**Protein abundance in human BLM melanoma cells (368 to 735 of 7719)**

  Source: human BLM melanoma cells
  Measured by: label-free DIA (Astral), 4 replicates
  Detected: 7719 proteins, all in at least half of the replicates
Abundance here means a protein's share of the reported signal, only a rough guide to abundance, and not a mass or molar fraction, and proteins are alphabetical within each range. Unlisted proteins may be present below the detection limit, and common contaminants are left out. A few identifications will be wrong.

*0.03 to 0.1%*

| gene | protein |
| --- | --- |
| AARS1 | Alanine--tRNA ligase, cytoplasmic |
| ABCD3 | ATP-binding cassette sub-family D member 3 |
| ABCE1 | ATP-binding cassette sub-family E member 1 |
| ACOT7 | Cytosolic acyl coenzyme A thioester hydrolase |
| ACTR2 | Actin-related protein 2 |
| AHNAK2 | Protein AHNAK2 |
| AHSA1 | Activator of 90 kDa heat shock protein ATPase homolog 1 |
| ANP32A | Acidic leucine-rich nuclear phosphoprotein 32 family member A |
| ANXA7 | Annexin A7 |
| AP2M1 | AP-2 complex subunit mu |
| APEX1 | DNA repair nuclease/redox regulator APEX1 |
| API5 | Apoptosis inhibitor 5 |
| ARCN1 | Coatomer subunit delta |
| ARPC2 | Actin-related protein 2/3 complex subunit 2 |
| ARPC4 | Actin-related protein 2/3 complex subunit 4 |
| ATL3 | Atlastin-3 |
| ATP5F1C | ATP synthase F(1) complex subunit gamma, mitochondrial |
| ATP5F1D | ATP synthase F(1) complex subunit delta, mitochondrial |
| ATP5PB | ATP synthase peripheral stalk subunit b, mitochondrial |
| BSG | Basigin |
| BZW2 | eIF5-mimic protein 1 |
| CACYBP | Calcyclin-binding protein |
| CALM1/CALM2/CALM3 | Calmodulin-1 |
| CALU | Calumenin |
| CAPG | Macrophage-capping protein |
| CAPZA1 | F-actin-capping protein subunit alpha-1 |
| CARM1 | Histone-arginine methyltransferase CARM1 |
| CAVIN1 | Caveolae-associated protein 1 |
| CCDC124 | Coiled-coil domain-containing protein 124 |
| CCNB1 | G2/mitotic-specific cyclin-B1 |
| CD59 | CD59 glycoprotein |
| CDC42 | Cell division control protein 42 homolog |
| CDV3 | Protein CDV3 homolog |
| CHCHD3 | MICOS complex subunit MIC19 |
| CHMP1B | Charged multivesicular body protein 1b |
| CKAP4 | Cytoskeleton-associated protein 4 |
| CNBP | CCHC-type zinc finger nucleic acid binding protein |
| CNDP2 | Cytosolic non-specific dipeptidase |
| CNN3 | Calponin-3 |
| COPA | Coatomer subunit alpha |
| COPB2 | Coatomer subunit beta' |
| COX6C | Cytochrome c oxidase subunit 6C |
| CS | Citrate synthase, mitochondrial |
| CTPS1 | CTP synthase 1 |
| CTSD | Cathepsin D |
| CYCS | Cytochrome c |
| DARS1 | Aspartate--tRNA ligase, cytoplasmic |
| DBN1 | Drebrin |
| DDOST | Dolichyl-diphosphooligosaccharide--protein glycosyltransferase 48 kDa subunit |
| DDX17 | Probable ATP-dependent RNA helicase DDX17 |
| DDX39A | ATP-dependent RNA helicase DDX39A |
| DDX3X/DDX3Y | ATP-dependent RNA helicase DDX3X |
| DEK | Protein DEK |
| DLST | Dihydrolipoyllysine-residue succinyltransferase component of 2-oxoglutarate dehydrogenase complex, mitochondrial |
| DNAJA2 | DnaJ homolog subfamily A member 2 |
| DNAJC8 | DnaJ homolog subfamily C member 8 |
| DSTN | Destrin |
| DTYMK | Thymidylate kinase |
| DUT | Deoxyuridine 5'-triphosphate nucleotidohydrolase, mitochondrial |
| DYNC1I2 | Cytoplasmic dynein 1 intermediate chain 2 |
| ECHS1 | Enoyl-CoA hydratase, mitochondrial |
| EDF1 | Endothelial differentiation-related factor 1 |
| EHD2 | EH domain-containing protein 2 |
| EIF1AY/EIF1AX | Eukaryotic translation initiation factor 1A, Y-chromosomal |
| EIF2S2 | Eukaryotic translation initiation factor 2 subunit 2 |
| EIF3B | Eukaryotic translation initiation factor 3 subunit B |
| EIF3C/EIF3CL | Eukaryotic translation initiation factor 3 subunit C |
| EIF3D | Eukaryotic translation initiation factor 3 subunit D |
| EIF3E | Eukaryotic translation initiation factor 3 subunit E |
| EIF3G | Eukaryotic translation initiation factor 3 subunit G |
| EIF3L | Eukaryotic translation initiation factor 3 subunit L |
| EIF4B | Eukaryotic translation initiation factor 4B |
| EIF4G2 | Eukaryotic translation initiation factor 4 gamma 2 |
| EIF4H | Eukaryotic translation initiation factor 4H |
| EIF5 | Eukaryotic translation initiation factor 5 |
| EIF6 | Eukaryotic translation initiation factor 6 |
| ELAVL1 | ELAV-like protein 1 |
| EPRS1 | Bifunctional glutamate/proline--tRNA ligase |
| ETF1 | Eukaryotic peptide chain release factor subunit 1 |
| ETFA | Electron transfer flavoprotein subunit alpha, mitochondrial |
| FAM50A | Protein FAM50A |
| FARSB | Phenylalanine--tRNA ligase beta subunit |
| FBLL1 | RNA 2'-O-methyltransferase FBLL1 |
| FDPS | Farnesyl pyrophosphate synthase |
| FH | Fumarate hydratase, mitochondrial |
| FKBP3 | Peptidyl-prolyl cis-trans isomerase FKBP3 |
| G3BP2 | Ras GTPase-activating protein-binding protein 2 |
| G6PD | Glucose-6-phosphate 1-dehydrogenase |
| GART | Trifunctional purine biosynthetic protein adenosine-3 |
| GLO1 | Lactoylglutathione lyase |
| GLRX3 | Glutaredoxin-3 |
| GLUD1 | Glutamate dehydrogenase 1, mitochondrial |
| GMPS | GMP synthase [glutamine-hydrolyzing] |
| GNG12 | Guanine nucleotide-binding protein G(I)/G(S)/G(O) subunit gamma-12 |
| H2BK1/H2BC26 | Histone H2B type 2-K1 |
| HADHA | Trifunctional enzyme subunit alpha, mitochondrial |
| HARS1 | Histidine--tRNA ligase, cytoplasmic |
| HDLBP | Vigilin |
| HK1 | Hexokinase-1 |
| HM13 | Signal peptide peptidase |
| HMGB2 | High mobility group protein B2 |
| HMGN1 | Non-histone chromosomal protein HMG-14 |
| HNRNPA0 | Heterogeneous nuclear ribonucleoprotein A0 |
| HNRNPAB | Heterogeneous nuclear ribonucleoprotein A/B |
| HNRNPH1 | Heterogeneous nuclear ribonucleoprotein H |
| HNRNPR | Heterogeneous nuclear ribonucleoprotein R |
| HSPB1 | Heat shock protein beta-1 |
| HSPH1 | Heat shock protein 105 kDa |
| IARS1 | Isoleucine--tRNA ligase, cytoplasmic |
| IDH1 | Isocitrate dehydrogenase [NADP] cytoplasmic |
| IMMT | MICOS complex subunit MIC60 |
| IPO7 | Importin-7 |
| KHDRBS1 | KH domain-containing, RNA-binding, signal transduction-associated protein 1 |
| KPNA2 | Importin subunit alpha-1 |
| LAMP1 | Lysosome-associated membrane glycoprotein 1 |
| LAMP2 | Lysosome-associated membrane glycoprotein 2 |
| LIMA1 | LIM domain and actin-binding protein 1 |
| LMAN1 | Protein ERGIC-53 |
| LMNB2 | Lamin-B2 |
| LRPPRC | Leucine-rich PPR motif-containing protein, mitochondrial |
| MACROH2A1 | Core histone macro-H2A.1 |
| MAP4 | Microtubule-associated protein 4 |
| MARCKS | Myristoylated alanine-rich C-kinase substrate |
| MRPL39 | Large ribosomal subunit protein mL39 |
| MSH6 | DNA mismatch repair protein Msh6 |
| MYBBP1A | Myb-binding protein 1A |
| MYDGF | Myeloid-derived growth factor |
| MYL12B/MYL12A | Myosin regulatory light chain 12B |
| MYO1C | Unconventional myosin-Ic |
| NCKAP1 | Nck-associated protein 1 |
| NEDD8 | Ubiquitin-like protein NEDD8 |
| NNMT | Nicotinamide N-methyltransferase |
| NOP56 | Nucleolar protein 56 |
| NUDT21 | Cleavage and polyadenylation specificity factor subunit 5 |
| OLA1 | Obg-like ATPase 1 |
| PARP1 | Poly [ADP-ribose] polymerase 1 |
| PCNP | PEST proteolytic signal-containing nuclear protein |
| PDCD5 | Programmed cell death protein 5 |
| PDCD6IP | Programmed cell death 6-interacting protein |
| PDIA6 | Protein disulfide-isomerase A6 |
| PFDN2 | Prefoldin subunit 2 |
| PHGDH | D-3-phosphoglycerate dehydrogenase |
| PITPNB | Phosphatidylinositol transfer protein beta isoform |
| PPA2 | Inorganic pyrophosphatase 2, mitochondrial |
| PPIF | Peptidyl-prolyl cis-trans isomerase F, mitochondrial |
| PPP2CA/PPP2CB | Serine/threonine-protein phosphatase 2A catalytic subunit alpha isoform |
| PPP5C | Serine/threonine-protein phosphatase 5 |
| PRDX2 | Peroxiredoxin-2 |
| PRKACB/PRKACA | cAMP-dependent protein kinase catalytic subunit beta |
| PRKDC | DNA-dependent protein kinase catalytic subunit |
| PRMT1 | Protein arginine N-methyltransferase 1 |
| PRMT3 | Protein arginine N-methyltransferase 3 |
| PRPF19 | Pre-mRNA-processing factor 19 |
| PSAT1 | Phosphoserine aminotransferase |
| PSMA2 | Proteasome subunit alpha type-2 |
| PSMA4 | Proteasome subunit alpha type-4 |
| PSMA6 | Proteasome subunit alpha type-6 |
| PSMA7 | Proteasome subunit alpha type-7 |
| PSMB1 | Proteasome subunit beta type-1 |
| PSMB2 | Proteasome subunit beta type-2 |
| PSMB3 | Proteasome subunit beta type-3 |
| PSMB6 | Proteasome subunit beta type-6 |
| PSMC2 | 26S proteasome regulatory subunit 7 |
| PSMC3 | 26S proteasome regulatory subunit 6A |
| PSMC4 | 26S proteasome regulatory subunit 6B |
| PSMC5 | 26S proteasome regulatory subunit 8 |
| PSMC6 | 26S proteasome regulatory subunit 10B |
| PSMD1 | 26S proteasome non-ATPase regulatory subunit 1 |
| PSMD11 | 26S proteasome non-ATPase regulatory subunit 11 |
| PSME3 | Proteasome activator complex subunit 3 |
| PTBP2 | Polypyrimidine tract-binding protein 2 |
| PTGES3 | Prostaglandin E synthase 3 |
| RAB11B/RAB11A | Ras-related protein Rab-11B |
| RAB14 | Ras-related protein Rab-14 |
| RAB1A | Ras-related protein Rab-1A |
| RAD23B | UV excision repair protein RAD23 homolog B |
| RANGAP1 | Ran GTPase-activating protein 1 |
| RAP1A/RAP1B/RAP1BL | Ras-related protein Rap-1A |
| RARS1 | Arginine--tRNA ligase, cytoplasmic |
| RBBP7/RBBP4 | Histone-binding protein RBBP7 |
| RBM14 | RNA-binding protein 14 |
| RBM8A | RNA-binding protein 8A |
| RCC2 | Protein RCC2 |
| REEP5 | Receptor expression-enhancing protein 5 |
| REXO2 | Oligoribonuclease, mitochondrial |
| RHOG | Rho-related GTP-binding protein RhoG |
| RPA1 | Replication protein A 70 kDa DNA-binding subunit |
| RPL10 | Large ribosomal subunit protein uL16 |
| RPL27A | Large ribosomal subunit protein uL15 |
| RPL38 | Large ribosomal subunit protein eL38 |
| RPN2 | Dolichyl-diphosphooligosaccharide--protein glycosyltransferase subunit 2 |
| RSL1D1 | Ribosomal L1 domain-containing protein 1 |
| RUVBL2 | RuvB-like 2 |
| S100A13 | Protein S100-A13 |
| SAR1A | Small COPII coat GTPase SAR1A |
| SARS1 | Serine--tRNA ligase, cytoplasmic |
| SEC13 | Protein SEC13 homolog |
| SEC61A1/SEC61A2 | Protein transport protein Sec61 subunit alpha isoform 1 |
| SEPTIN7 | Septin-7 |
| SF3B1 | Splicing factor 3B subunit 1 |
| SF3B3 | Splicing factor 3B subunit 3 |
| SFXN1 | Sideroflexin-1 |
| SLC1A5 | Neutral amino acid transporter B(0) |
| SLC25A5 | ADP/ATP translocase 2 |
| SLC2A1 | Solute carrier family 2, facilitated glucose transporter member 1 |
| SLC3A2 | Amino acid transporter heavy chain SLC3A2 |
| SLC7A5 | Large neutral amino acids transporter small subunit 1 |
| SLIRP | SRA stem-loop-interacting RNA-binding protein, mitochondrial |
| SMAP | Small acidic protein |
| SMC4 | Structural maintenance of chromosomes protein 4 |
| SMS | Spermine synthase |
| SND1 | Staphylococcal nuclease domain-containing protein 1 |
| SNRNP70 | U1 small nuclear ribonucleoprotein 70 kDa |
| SNRPA | U1 small nuclear ribonucleoprotein A |
| SNRPB2 | U2 small nuclear ribonucleoprotein B'' |
| SNX3 | Sorting nexin-3 |
| SOD1 | Superoxide dismutase [Cu-Zn] |
| SRM | Spermidine synthase |
| SRP14 | Signal recognition particle 14 kDa protein |
| SRP9 | Signal recognition particle 9 kDa protein |
| SRPRA | Signal recognition particle receptor subunit alpha |
| SRSF3 | Serine/arginine-rich splicing factor 3 |
| SRSF6 | Serine/arginine-rich splicing factor 6 |
| SSR4 | Translocon-associated protein subunit delta |
| ST13P4/ST13P5/ST13 | Putative protein FAM10A4 |
| STIP1 | Stress-induced-phosphoprotein 1 |
| SUPT16H | FACT complex subunit SPT16 |
| TAF15 | TATA-binding protein-associated factor 2N |
| TARS1 | Threonine--tRNA ligase 1, cytoplasmic |
| TBCA | Tubulin-specific chaperone A |
| TBCB | Tubulin-folding cofactor B |
| TFRC | Transferrin receptor protein 1 |
| TICAM2/TMED7 | TIR domain-containing adapter molecule 2 |
| TMED2 | Transmembrane emp24 domain-containing protein 2 |
| TMSB10 | Thymosin beta-10 |
| TMX3 | Protein disulfide-isomerase TMX3 |
| TOMM34 | Mitochondrial import receptor subunit TOM34 |
| TOMM70 | Mitochondrial import receptor subunit TOM70 |
| TOP1 | DNA topoisomerase 1 |
| TRAP1 | Heat shock protein 75 kDa, mitochondrial |
| TUBB6 | Tubulin beta-6 chain |
| TUBB8/TUBB8B/TUBB4A/… | Tubulin beta-8 chain |
| TXNDC5 | Thioredoxin domain-containing protein 5 |
| TXNRD1 | Thioredoxin reductase 1, cytoplasmic |
| U2AF1 | Splicing factor U2AF 35 kDa subunit |
| U2AF2 | Splicing factor U2AF 65 kDa subunit |
| UBA1 | Ubiquitin-like modifier-activating enzyme 1 |
| UBE2M | NEDD8-conjugating enzyme Ubc12 |
| UBE2S | Ubiquitin-conjugating enzyme E2 S |
| UBE2V1 | Ubiquitin-conjugating enzyme E2 variant 1 |
| UQCRC1 | Cytochrome b-c1 complex subunit 1, mitochondrial |
| UQCRC2 | Cytochrome b-c1 complex subunit 2, mitochondrial |
| USF3 | Basic helix-loop-helix domain-containing protein USF3 |
| USP5 | Ubiquitin carboxyl-terminal hydrolase 5 |
| VAPA | Vesicle-associated membrane protein-associated protein A |
| VAPB | Vesicle-associated membrane protein-associated protein B/C |
| WARS1 | Tryptophan--tRNA ligase, cytoplasmic |
| WDR1 | WD repeat-containing protein 1 |
| XPO1 | Exportin-1 |
| YARS1 | Tyrosine--tRNA ligase, cytoplasmic |
| YWHAH | 14-3-3 protein eta |

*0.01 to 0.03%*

| gene name | name |
| --- | --- |
| ACTR3 | Actin-related protein 3 |
| ADH5 | Alcohol dehydrogenase class-3 |
| ADK | Adenosine kinase |
| ANP32E | Acidic leucine-rich nuclear phosphoprotein 32 family member E |
| APMAP | Adipocyte plasma membrane-associated protein |
| ARHGAP1 | Rho GTPase-activating protein 1 |
| ARPC1B | Actin-related protein 2/3 complex subunit 1B |
| ARPC5 | Actin-related protein 2/3 complex subunit 5 |
| ATOX1 | Copper transport protein ATOX1 |
| BICD2 | Protein bicaudal D homolog 2 |
| CAPNS1 | Calpain small subunit 1 |
| CD151 | CD151 antigen |
| CHORDC1 | Cysteine and histidine-rich domain-containing protein 1 |
| CKAP5 | Cytoskeleton-associated protein 5 |
| COPB1 | Coatomer subunit beta |
| COPG1 | Coatomer subunit gamma-1 |
| CYC1 | Cytochrome c1, heme protein, mitochondrial |
| DDB1 | DNA damage-binding protein 1 |
| DDX1 | ATP-dependent RNA helicase DDX1 |
| DDX18 | ATP-dependent RNA helicase DDX18 |
| DDX39B | Spliceosome RNA helicase DDX39B |
| DDX3Y | ATP-dependent RNA helicase DDX3Y |
| DLD | Dihydrolipoyl dehydrogenase, mitochondrial |
| DOCK10 | Dedicator of cytokinesis protein 10 |
| DYNLL2/DYNLL1 | Dynein light chain 2, cytoplasmic |
| EFTUD2 | 116 kDa U5 small nuclear ribonucleoprotein component |
| EIF2S3/EIF2S3B | Eukaryotic translation initiation factor 2 subunit 3 |
| EIF3H | Eukaryotic translation initiation factor 3 subunit H |
| EIF3J | Eukaryotic translation initiation factor 3 subunit J |
| EIF4E | Eukaryotic translation initiation factor 4E |
| EIF5B | Eukaryotic translation initiation factor 5B |
| ELOC | Elongin-C |
| EMD | Emerin |
| ENO3 | Beta-enolase |
| ESD | S-formylglutathione hydrolase |
| ETFB | Electron transfer flavoprotein subunit beta |
| EWSR1 | RNA-binding protein EWS |
| FKBP2 | Peptidyl-prolyl cis-trans isomerase FKBP2 |
| GLS | Glutaminase kidney isoform, mitochondrial |
| GRHPR | Glyoxylate reductase/hydroxypyruvate reductase |
| GTPBP4 | GTP-binding protein 4 |
| HADHB | Trifunctional enzyme subunit beta, mitochondrial |
| HPRT1 | Hypoxanthine-guanine phosphoribosyltransferase |
| JPT1 | Jupiter microtubule associated homolog 1 |
| KHSRP | Far upstream element-binding protein 2 |
| KIF5B | Kinesin-1 heavy chain |
| LRRC47 | Leucine-rich repeat-containing protein 47 |
| MAGOHB/MAGOH | Protein mago nashi homolog 2 |
| MCM3 | DNA replication licensing factor MCM3 |
| METAP1 | Methionine aminopeptidase 1 |
| MTA2 | Metastasis-associated protein MTA2 |
| MTCH2 | Mitochondrial carrier homolog 2 |
| NIBAN2 | Protein Niban 2 |
| NRAS/KRAS/HRAS | GTPase NRas |
| OAT | Ornithine aminotransferase, mitochondrial |
| PAFAH1B1 | Platelet-activating factor acetylhydrolase IB subunit beta |
| PES1 | Pescadillo homolog |
| PLS3 | Plastin-3 |
| PNN | Pinin |
| PPM1G | Protein phosphatase 1G |
| PRDX4 | Peroxiredoxin-4 |
| PRPF8 | Pre-mRNA-processing-splicing factor 8 |
| PRPS1 | Ribose-phosphate pyrophosphokinase 1 |
| PSIP1 | PC4 and SFRS1-interacting protein |
| PSMD13 | 26S proteasome non-ATPase regulatory subunit 13 |
| PSMD14 | 26S proteasome non-ATPase regulatory subunit 14 |
| PSMD6 | 26S proteasome non-ATPase regulatory subunit 6 |
| PSMD7 | 26S proteasome non-ATPase regulatory subunit 7 |
| PSMD8 | 26S proteasome non-ATPase regulatory subunit 8 |
| PSME1 | Proteasome activator complex subunit 1 |
| PUF60 | Poly(U)-binding-splicing factor PUF60 |
| RBMX/RBMXL1 | RNA-binding motif protein, X chromosome |
| RCC1 | Regulator of chromosome condensation |
| RCN1 | Reticulocalbin-1 |
| RPL37A | Large ribosomal subunit protein eL43 |
| RRM2 | Ribonucleoside-diphosphate reductase subunit M2 |
| SAE1 | SUMO-activating enzyme subunit 1 |
| SBDS | Ribosome maturation protein SBDS |
| SEC24C | Protein transport protein Sec24C |
| SEPTIN9 | Septin-9 |
| SF3B2 | Splicing factor 3B subunit 2 |
| SF3B6 | Splicing factor 3B subunit 6 |
| SNRNP200 | U5 small nuclear ribonucleoprotein 200 kDa helicase |
| SNRPA1 | U2 small nuclear ribonucleoprotein A' |
| SNRPD1 | Small nuclear ribonucleoprotein Sm D1 |
| SSBP1 | Single-stranded DNA-binding protein, mitochondrial |
| SSRP1 | FACT complex subunit SSRP1 |
| STT3A | Dolichyl-diphosphooligosaccharide--protein glycosyltransferase subunit STT3A |
| TBRG4 | FAST kinase domain-containing protein 4 |
| TECR | Very-long-chain enoyl-CoA reductase |
| THRAP3 | Thyroid hormone receptor-associated protein 3 |
| TMED10 | Transmembrane emp24 domain-containing protein 10 |
| TMEM43 | Transmembrane protein 43 |
| TMX1 | Thioredoxin-related transmembrane protein 1 |
| TNPO1 | Transportin-1 |
| TOMM40 | Mitochondrial import receptor subunit TOM40 homolog |
| TSN | Translin |
| TSPAN4 | Tetraspanin-4 |
| TUT4 | Terminal uridylyltransferase 4 |
| UBAP2L | Ubiquitin-associated protein 2-like |
| UQCRFS1/UQCRFS1P1 | Cytochrome b-c1 complex subunit Rieske, mitochondrial |
| VASP | Vasodilator-stimulated phosphoprotein |
| VBP1 | Prefoldin subunit 3 |
| VPS29 | Vacuolar protein sorting-associated protein 29 |
| VPS35 | Vacuolar protein sorting-associated protein 35 |
| WDR11 | WD repeat-containing protein 11 |
| WDR12 | Ribosome biogenesis protein WDR12 |